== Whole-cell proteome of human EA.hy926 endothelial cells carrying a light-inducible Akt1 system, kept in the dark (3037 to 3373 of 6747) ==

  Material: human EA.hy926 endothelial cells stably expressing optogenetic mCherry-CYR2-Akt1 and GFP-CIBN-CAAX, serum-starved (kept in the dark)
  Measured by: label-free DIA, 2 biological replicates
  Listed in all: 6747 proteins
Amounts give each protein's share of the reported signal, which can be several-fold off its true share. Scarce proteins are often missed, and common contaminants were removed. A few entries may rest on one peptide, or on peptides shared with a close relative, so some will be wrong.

rank	gene	share (ppm)
3037	LSG1	43
3038	HLTF	43
3039	TBC1D17	43
3040	NCK1	43
3041	NOL7	43
3042	TPD52	43
3043	FTL	43
3044	ANO6	43
3045	TBC1D23	43
3046	RAF1	43
3047	WDR75	43
3048	ARMC6	43
3049	RAB5B	43
3050	TCEAL1	43
3051	CLIP2	43
3052	AKT1S1	43
3053	TIMM8B	42
3054	CTPS2	42
3055	CHAF1A	42
3056	EPHX1	42
3057	SKIC2	42
3058	LGALS8	42
3059	TBRG4	42
3060	RTF1	42
3061	RBBP6	42
3062	DHCR24	42
3063	CD2AP	42
3064	TRMT61A	42
3065	NCBP3	42
3066	RSRC2	42
3067	SMN1	42
3068	UBXN7	42
3069	CD320	42
3070	HYPK	42
3071	PRKAA1	42
3072	TAF9	42
3073	NUDCD3	42
3074	MOCS3	42
3075	AMZ2	42
3076	PRIM1	42
3077	SEH1L	42
3078	GGH	42
3079	YME1L1	42
3080	RABIF	42
3081	QDPR	42
3082	IFT25	42
3083	SMC5	42
3084	UTP6	42
3085	C9orf78	42
3086	OAS3	42
3087	MFAP1	42
3088	ACP2	42
3089	RRAGC	42
3090	LIG1	42
3091	TIMELESS	42
3092	DIP2B	42
3093	C8orf82	42
3094	NDRG1	41
3095	METTL1	41
3096	STK39	41
3097	PEX11B	41
3098	CMC2	41
3099	MTCH1	41
3100	PPIL4	41
3101	ABLIM3	41
3102	HIRIP3	41
3103	GOLT1B	41
3104	UBL4A	41
3105	LYAR	41
3106	SLC20A1	41
3107	MCFD2	41
3108	LARP4B	41
3109	GM2A	41
3110	DNTTIP1	41
3111	POLD2	41
3112	GINS1	41
3113	CAMSAP1	41
3114	TMED4	41
3115	MED1	41
3116	ATP6V1F	41
3117	OVCA2	41
3118	FAF2	41
3119	MRPL44	41
3120	CDC26	41
3121	ALAD	41
3122	MTIF2	41
3123	FAM133A	41
3124	MSRB3	41
3125	SEPTIN8	41
3126	EMC8	41
3127	PPP1R13L	41
3128	PI4K2A	41
3129	MVB12A	41
3130	AATF	41
3131	DCUN1D5	41
3132	HDGFL3	41
3133	MRPL48	41
3134	BABAM1	41
3135	UFC1	41
3136	FKBP15	41
3137	RBBP5	41
3138	TSC22D2	41
3139	BRIX1	41
3140	ABCC1	41
3141	KRI1	41
3142	PACS1	41
3143	ARFGEF1	41
3144	NDUFB5	41
3145	AAMP	40
3146	APP	40
3147	CEBPZ	40
3148	POLR1B	40
3149	MCCC2	40
3150	MPI	40
3151	FASTKD5	40
3152	ERI3	40
3153	FAP	40
3154	GNPDA2	40
3155	VPS33A	40
3156	UBE3A	40
3157	DCAF7	40
3158	PLRG1	40
3159	KGD4	40
3160	CARD16	40
3161	SEPTIN10	40
3162	DNAJC11	40
3163	RIF1	40
3164	EPB41L3	40
3165	CD99L2	40
3166	FRYL	40
3167	RCL1	40
3168	TNFRSF10B	40
3169	CENPB	40
3170	MAPRE2	40
3171	SCAF8	40
3172	ENDOG	40
3173	POLA2	40
3174	CHTF18	40
3175	USP47	40
3176	NUCB1	40
3177	EXOC2	40
3178	UACA	40
3179	SHCBP1	40
3180	PKIG	40
3181	MRPS15	40
3182	ZMPSTE24	40
3183	TIPRL	40
3184	HARS2	40
3185	VPS33B	40
3186	LIPA	40
3187	GTPBP1	40
3188	ATF7	40
3189	PRRC2B	40
3190	ASH2L	39
3191	TSPAN4	39
3192	SMCHD1	39
3193	MON2	39
3194	FMC1	39
3195	TRAM1	39
3196	STAT6	39
3197	REPS1	39
3198	MRPS21	39
3199	MSTO1	39
3200	MRPS9	39
3201	NSA2	39
3202	FOXK2	39
3203	STAT5B	39
3204	SCARB1	39
3205	IPO11	39
3206	TUBG1	39
3207	GINS4	39
3208	BICD2	39
3209	TM9SF1	39
3210	MLKL	39
3211	DAB2	39
3212	SRR	39
3213	TBC1D10B	39
3214	IFITM2	39
3215	CNN2	39
3216	GOLGB1	39
3217	SKIC3	39
3218	YIF1A	39
3219	FBXO7	39
3220	ATP6AP2	39
3221	VKORC1	39
3222	CHCHD4	39
3223	AP1S2	39
3224	RALA	39
3225	PPIP5K2	39
3226	SLC4A1AP	39
3227	CRYZL1	39
3228	GAK	39
3229	CDC27	39
3230	DIAPH2	39
3231	RPS6KB1	39
3232	CKS2	39
3233	XRCC4	39
3234	IMPDH1	39
3235	SREK1	39
3236	HK2	38
3237	METTL3	38
3238	NOL8	38
3239	PSMG2	38
3240	TOM1	38
3241	PRPF38B	38
3242	MMUT	38
3243	CASK	38
3244	S100A3	38
3245	NUDT2	38
3246	PLXND1	38
3247	WRAP53	38
3248	THOC7	38
3249	SMAP1	38
3250	NDUFS6	38
3251	NIBAN1	38
3252	SIRPA	38
3253	SUPV3L1	38
3254	PCIF1	38
3255	BUD13	38
3256	URB1	38
3257	POLR2G	38
3258	ZNF346	38
3259	LEMD3	38
3260	NCKIPSD	38
3261	BCL7C	38
3262	TRIP12	38
3263	STAM2	38
3264	GGPS1	38
3265	FLAD1	38
3266	GTPBP10	38
3267	WDR6	38
3268	WDR26	38
3269	SLC34A3	38
3270	PAXX	38
3271	SCAF4	38
3272	NOP14	38
3273	NDRG4	38
3274	MAP2K6	38
3275	RRP15	38
3276	RNF213	38
3277	TEX10	38
3278	ZNF622	38
3279	CIAO2B	38
3280	FECH	38
3281	ACBD6	37
3282	MAN2B1	37
3283	SLX9	37
3284	WTAP	37
3285	ADNP	37
3286	WDFY1	37
3287	BET1	37
3288	GIGYF2	37
3289	AGFG2	37
3290	FANCI	37
3291	EXOC8	37
3292	FYCO1	37
3293	GTF3C1	37
3294	IFT27	37
3295	CYB5R1	37
3296	SSR3	37
3297	PFKFB3	37
3298	NELFB	37
3299	EXD2	37
3300	KDM1A	37
3301	SCAMP2	37
3302	FKBP11	37
3303	RP2	37
3304	UBE4A	37
3305	SMC6	37
3306	SLC26A2	37
3307	DAPK3	37
3308	CYP51A1	37
3309	BRAT1	37
3310	ABRAXAS2	37
3311	TACC2	37
3312	SARS2	37
3313	ZC3H4	37
3314	USP3	37
3315	CBL	37
3316	BCL2L1	37
3317	FBXO22	37
3318	HIF1AN	37
3319	NOL6	37
3320	TTC5	37
3321	RRAGB	37
3322	HOOK3	37
3323	ABI2	37
3324	L3MBTL3	37
3325	CLEC14A	37
3326	ARHGEF12	37
3327	MOV10	37
3328	XIAP	37
3329	EHBP1L1	37
3330	AKAP8L	37
3331	ZNG1A	37
3332	UEVLD	37
3333	MFF	37
3334	RACGAP1	37
3335	ZC3H18	37
3336	PEX14	37
3337	TMED2	37
3338	LLPH	37
3339	TSEN15	37
3340	PCLAF	37
3341	MKI67	37
3342	ERCC1	37
3343	FOSL1	37
3344	SURF6	37
3345	YAP1	37
3346	CTR9	37
3347	TRIM32	37
3348	RTF2	36
3349	CEP41	36
3350	GJA1	36
3351	OTUD4	36
3352	TIMM22	36
3353	NIFK	36
3354	VPS13C	36
3355	SYNM	36
3356	INTS3	36
3357	WDR48	36
3358	TOMM5	36
3359	PALS2	36
3360	PNO1	36
3361	UBA6	36
3362	BNIP1	36
3363	MPRIP	36
3364	PCYT2	36
3365	SLC17A5	36
3366	RRP7A	36
3367	UBE2D1/UBE2D4	36
3368	POLD3	36
3369	OXSM	36
3370	PTP4A2	36
3371	USP8	36
3372	ATG101	36
3373	ACSL1	36